Homo sapiens cDNA, FLJ93097, highly similar to Homo sapiens low density lipoprotein receptor-related protein associated protein 1 (LRPAP1), mRNA (B2R6S9)

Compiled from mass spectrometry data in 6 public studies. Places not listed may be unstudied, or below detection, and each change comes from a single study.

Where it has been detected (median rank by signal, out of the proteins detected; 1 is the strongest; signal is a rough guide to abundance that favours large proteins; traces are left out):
- coronary artery smooth muscle cells: #630 of 3600 (2 studies, 520 to 750)
- craniopharyngioma: #960 of 5300 (1 study)
- hTERT-BJ-5ta fibroblasts: #870 of 2300 (1 study)
- gingival fibroblasts (Homo sapiens with Human alphaherpesvirus 1): #1500 of 5200 (1 study)
- T2 cells: #1600 of 4700 (1 study)